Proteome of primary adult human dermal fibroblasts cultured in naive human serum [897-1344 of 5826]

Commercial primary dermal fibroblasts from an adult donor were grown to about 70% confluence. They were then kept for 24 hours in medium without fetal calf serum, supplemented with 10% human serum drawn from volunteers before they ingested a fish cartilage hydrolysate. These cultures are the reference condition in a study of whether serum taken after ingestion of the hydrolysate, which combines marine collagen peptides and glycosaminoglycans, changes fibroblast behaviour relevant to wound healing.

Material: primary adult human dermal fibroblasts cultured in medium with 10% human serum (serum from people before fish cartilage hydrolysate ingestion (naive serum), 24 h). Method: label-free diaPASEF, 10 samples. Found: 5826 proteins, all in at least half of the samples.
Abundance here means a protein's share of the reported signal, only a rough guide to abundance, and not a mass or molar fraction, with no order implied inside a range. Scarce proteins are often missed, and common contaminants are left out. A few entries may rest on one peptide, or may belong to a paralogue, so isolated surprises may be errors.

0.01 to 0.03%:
AAK1 [Q2M2I8]; ABCF1 [Q8NE71]; ABCF2 [Q9UG63]; ACAA2 [P42765]; ACADM [P11310]; ACBD3 [Q9H3P7]; ACO1 [P21399]; ACTL6A [O96019]; ADAR [P55265]; ADD1 [P35611]; ADD3 [Q9UEY8]; ADH5 [P11766]; ADI1 [Q9BV57].
ADISSP [Q9GZN8]; AHCYL1 [O43865]; AIFM1 [O95831]; AIMP1 [Q12904]; AIP [O00170]; AK1 [P00568]; AKR1A1 [P14550]; AKR7A2 [O43488]; ALCAM [Q13740]; ALDH1B1 [P30837]; ALDH1L2 [Q3SY69]; ANP32A [P39687]; ANP32B [Q92688].
AP1M1 [Q9BXS5]; AP1S1 [P61966]; AP3B1 [O00203]; AP3D1 [O14617]; APCS [P02743]; API5 [Q9BZZ5]; APPL2 [Q8NEU8]; APRT [P07741]; ARHGAP18 [Q8N392]; ARHGEF1 [Q92888]; ARL3 [P36405]; ARL6IP1 [Q15041]; ATAD3B [Q5T9A4].
ATG3 [Q9NT62]; ATP5ME [P56385]; ATP5PB [P24539]; ATP5PD [O75947]; ATP5PO [P48047]; ATP6V0D1 [P61421]; ATP6V1B2 [P21281]; ATP6V1G1 [O75348]; ATXN10 [Q9UBB4]; BAG3 [O95817]; BCAP31 [P51572]; BCAT1 [P54687]; BLVRA [P53004].
BLVRB [P30043]; BTF3L4 [Q96K17]; C4BPA [P04003]; CAMK2D [Q13557]; CARS1 [P49589]; CAT [P04040]; CCAR2 [Q8N163]; CCDC124 [Q96CT7]; CCDC6 [Q16204]; CD2BP2 [O95400]; CD81 [P60033]; CDCP1 [Q9H5V8]; CEP170 [Q5SW79].
CERS2 [Q96G23]; CFL2 [Q9Y281]; CLINT1 [Q14677]; CLUH [O75153]; CMC1 [Q7Z7K0]; CNN2 [Q99439]; CNP [P09543]; COPE [O14579]; COPS4 [Q9BT78]; COPS5 [Q92905]; COPZ2 [Q9P299]; COX4I1 [P13073]; COX5B [P10606].
CP [P00450]; CPNE1 [Q99829]; CPNE3 [O75131]; CRABP2 [P29373]; CRTAP [O75718]; CRYZ [Q08257]; CYB5B [O43169]; CYC1 [P08574]; DCTN3 [O75935]; DDAH1 [O94760]; DDAH2 [O95865]; DDOST [P39656]; DDX46 [Q7L014].
DECR1 [Q16698]; DHFR [P00374]; DIABLO [Q9NR28]; DLD [P09622]; DNAJC3 [Q13217]; DNAJC7 [Q99615]; DNM1L [O00429]; DNMT1 [P26358]; DNPEP [Q9ULA0]; DPM1 [O60762]; DPM3 [Q9P2X0]; DPP3 [Q9NY33]; DR1 [Q01658].
DRG1 [Q9Y295]; DSP [P15924]; DUT [P33316]; DYNC1LI2 [O43237]; ECHDC1 [Q9NTX5]; ECPAS [Q5VYK3]; EEA1 [Q15075]; EFTUD2 [Q15029]; EIF3M [Q7L2H7]; EIF4E [P06730]; EIF5B [O60841]; ELMO2 [Q96JJ3]; ELOB [Q15370].
EMC2 [Q15006]; EMC6 [Q9BV81]; EMG1 [Q92979]; ENDOG [Q14249]; ENOPH1 [Q9UHY7]; EPB41L2 [O43491]; EPB41L3 [Q9Y2J2]; EPS15L1 [Q9UBC2]; ERLIN2 [O94905]; ETFA [P13804]; F13A1 [P00488]; FAM114A1 [Q8IWE2]; FAM120A [Q9NZB2].
FARSA [Q9Y285]; FARSB [Q9NSD9]; FBN1 [P35555]; FKBP4 [Q02790]; FKBP8 [Q14318]; FLOT1 [O75955]; FTL [P02792]; FUBP3 [Q96I24]; FXR1 [P51114]; GALNT2 [Q10471]; GART [P22102]; GBF1 [Q92538]; GIGYF2 [Q6Y7W6].
GLB1 [P16278]; GLG1 [Q92896]; GLOD4 [Q9HC38]; GLRX [P35754]; GNAQ [P50148]; GNG2 [P59768]; GNPNAT1 [Q96EK6]; GOPC [Q9HD26]; GPD2 [P43304]; GRB2 [P62993]; GRHPR [Q9UBQ7]; GRK2 [P25098]; GSPT1 [P15170].
GSR [P00390]; GSS [P48637]; GSTM2 [P28161]; GTPBP4 [Q9BZE4]; GYG1 [P46976]; H2AZ1/H2AZ2 [P0C0S5]; H3C1/H3-4/H3C15 [P68431]; HAT1 [O14929]; HDGF [P51858]; HECTD1 [Q9ULT8]; HERC4 [Q5GLZ8]; HIBADH [P31937]; HMGB2 [P26583].
HMGB3 [O15347]; HMGN1 [P05114]; HMGN2 [P05204]; HNRNPUL1 [Q9BUJ2]; HOMER3 [Q9NSC5]; HOOK3 [Q86VS8]; HPRT1 [P00492]; HSD17B10 [Q99714]; HSPB6 [O14558]; HSPG2 [P98160]; IGBP1 [P78318]; IGF2R [P11717]; IGFBP3 [P17936].
IGLL5 [B9A064]; IMMT [Q16891]; INF2 [Q27J81]; IPO7 [O95373]; IPO9 [Q96P70]; ITPA [Q9BY32]; ITPRIP [Q8IWB1]; KANK2 [Q63ZY3]; KARS1 [Q15046]; KCTD12 [Q96CX2]; KLC2 [Q9H0B6]; KPNA2 [P52292]; KRT20 [P35900].
KRTCAP2 [Q8N6L1]; LAMB1 [P07942]; LAMC1 [P11047]; LAMTOR1 [Q6IAA8]; LETM1 [O95202]; LIMS1 [P48059]; LNPK [Q9C0E8]; LOX [P28300]; LPXN [O60711]; LRPAP1 [P30533]; LRRFIP1 [Q32MZ4]; LSM2 [Q9Y333]; LSS [P48449].
LTA4H [P09960]; MAP7D1 [Q3KQU3]; MAPK1 [P28482]; MAT2B [Q9NZL9]; MAVS [Q7Z434]; MBOAT7 [Q96N66]; MCM2 [P49736]; MCM3 [P25205]; MCM4 [P33991]; MCM5 [P33992]; ME1 [P48163]; MESD [Q14696]; METAP1 [P53582].
MGST1 [P10620]; MGST3 [O14880]; MICAL1 [Q8TDZ2]; MLEC [Q14165]; MOGS [Q13724]; MRPL50 [Q8N5N7]; MTHFD2 [P13995]; MYADM [Q96S97]; MYDGF [Q969H8]; MYG1 [Q9HB07]; NAA15 [Q9BXJ9]; NAMPT [P43490]; NCBP1 [Q09161].
NCLN [Q969V3]; NDUFA10 [O95299]; NDUFA2 [O43678]; NDUFB10 [O96000]; NDUFS1 [P28331]; NEK7 [Q8TDX7]; NES [P48681]; NFIX [Q14938]; NHERF1 [O14745]; NHERF2 [Q15599]; NIT2 [Q9NQR4]; NMT1 [P30419]; NNMT [P40261].
NOP58 [Q9Y2X3]; NPEPPS [P55786]; NPTN [Q9Y639]; NRAS [P01111]; NRBP1 [Q9UHY1]; NSUN2 [Q08J23]; NUMA1 [Q14980]; NUP188 [Q5SRE5]; NUP88 [Q99567]; NUP98 [P52948]; ORM1 [P02763]; OSTF1 [Q92882]; OTUB1 [Q96FW1].
P4HA1 [P13674]; P4HA2 [O15460]; PABPC4 [Q13310]; PAPSS1 [O43252]; PARP1 [P09874]; PARS2 [Q7L3T8]; PARVA [Q9NVD7]; PCYT2 [Q99447]; PDCD10 [Q9BUL8]; PDCD5 [O14737]; PDLIM4 [P50479]; PDLIM5 [Q96HC4]; PFDN6 [O15212].
PITPNB [P48739]; PLAA [Q9Y263]; PLCB3 [Q01970]; PLOD2 [O00469]; PML [P29590]; PMM2 [O15305]; PON2 [Q15165]; PPME1 [Q9Y570]; PPP1R18 [Q6NYC8]; PPP1R7 [Q15435]; PPP2R2A [P63151]; PPP3CA [Q08209]; PPP5C [P53041].
PREP [P48147]; PRKAA1 [Q13131]; PRPF19 [Q9UMS4]; PRPS1 [P60891]; PRRX1 [P54821]; PSMB5 [P28074]; PSMD14 [O00487]; PSMD5 [Q16401]; PSMD7 [P51665]; PSME3 [P61289]; PSMF1 [Q92530]; PSPC1 [Q8WXF1]; PTRHD1 [Q6GMV3].
PXN [P49023]; PYM1 [Q9BRP8]; QKI [Q96PU8]; RAB13 [P51153]; RAB3GAP1 [Q15042]; RAB3GAP2 [Q9H2M9]; RAB5B [P61020]; RAB6A [P20340]; RAB6C [Q9H0N0]; RAC1 [P63000]; RAI14 [Q9P0K7]; RANBP6 [O60518]; RAP1GDS1 [P52306].
RBBP7 [Q16576]; RBM12 [Q9NTZ6]; RBM39 [Q14498]; RBM4 [Q9BWF3]; RBM8A [Q9Y5S9]; RBPMS [Q93062]; RBX1 [P62877]; RCC1 [P18754]; RCC2 [Q9P258]; RECQL [P46063]; REEP5 [Q00765]; RELA [Q04206]; RER1 [O15258].
REXO2 [Q9Y3B8]; RO60 [P10155]; RPAP3 [Q9H6T3]; RPL24 [P83731]; RPL29 [P47914]; RPL30 [P62888]; RPL32 [P62910]; RPS17 [P08708]; RPS23 [P62266]; RPS7 [P62081]; RSU1 [Q15404]; RTN3 [O95197]; S100A10 [P60903].
SAE1 [Q9UBE0]; SAFB [Q15424]; SCAMP3 [O14828]; SCP2 [P22307]; SCRN1 [Q12765]; SDC1 [P18827]; SDC4 [P31431]; SDCBP [O00560]; SDHA [P31040]; SEC16A [O15027]; SEC23IP [Q9Y6Y8]; SEC24D [O94855]; SEC61A1 [P61619].
SEMA7A [O75326]; SERPINA3 [P01011]; SERPINB1 [P30740]; SERPING1 [P05155]; SF3A1 [Q15459]; SF3A3 [Q12874]; SFXN1 [Q9H9B4]; SFXN3 [Q9BWM7]; SH3GLB1 [Q9Y371]; SH3KBP1 [Q96B97]; SLC25A24 [Q6NUK1]; SLK [Q9H2G2]; SMARCC1 [Q92922].
SMC4 [Q9NTJ3]; SMS [P52788]; SMTN [P53814]; SNAP23 [O00161]; SNAP29 [O95721]; SNRNP200 [O75643]; SNRPA [P09012]; SNRPA1 [P09661]; SNRPB/SNRPN [P14678]; SNRPD2 [P62316]; SNRPE [P62304]; SNTB2 [Q13425]; SNX1 [Q13596].
SNX17 [Q15036]; SNX2 [O60749]; SOD2 [P04179]; SON [P18583]; SORBS3 [O60504]; SPAG9 [O60271]; SPCS2 [Q15005]; SQOR [Q9Y6N5]; SQSTM1 [Q13501]; SRP68 [Q9UHB9]; SRP72 [O76094]; SRPRB [Q9Y5M8]; SRRM1 [Q8IYB3].
SRRT [Q9BXP5]; SSBP1 [Q04837]; SUCLA2 [Q9P2R7]; SUCLG2 [Q96I99]; SYPL1 [Q16563]; TBC1D15 [Q8TC07]; TES [Q9UGI8]; TFG [Q92734]; TGOLN2 [O43493]; THOP1 [P52888]; THRAP3 [Q9Y2W1]; TIMM13 [Q9Y5L4]; TIMM23/TIMM23B [O14925].
TIMP3 [P35625]; TMCO1 [Q9UM00]; TMED9 [Q9BVK6]; TMEM43 [Q9BTV4]; TNC [P24821]; TNKS1BP1 [Q9C0C2]; TNS1 [Q9HBL0]; TOR1AIP1 [Q5JTV8]; TPP2 [P29144]; TPR [P12270]; TPT1 [P13693]; TRA2A [Q13595]; TRAP1 [Q12931].
TRAPPC2/TRAPPC2B [P0DI81]; TRIP10 [Q15642]; TRMT112 [Q9UI30]; TUBA4A [P68366]; UBE2L3 [P68036]; UBE2M [P61081]; UBTF [P17480]; UCHL1 [P09936]; UCHL3 [P15374]; UHRF1 [Q96T88]; UNC45A [Q9H3U1]; UQCRFS1 [P47985]; USP9X [Q93008].
UTRN [P46939]; VAPB [O95292]; VBP1 [P61758]; VCAN [P13611]; VDAC3 [Q9Y277]; VMA21 [Q3ZAQ7]; VPS26A [O75436]; VPS4A [Q9UN37]; VTA1 [Q9NP79]; XPO1 [O14980]; XRN2 [Q9H0D6]; YAP1 [P46937]; YIPF5 [Q969M3].
YTHDF3 [Q7Z739]; ZC3HAV1 [Q7Z2W4]; ZMPSTE24 [O75844]; ZNF207 [O43670]; ZNF326 [Q5BKZ1]; ZPR1 [O75312].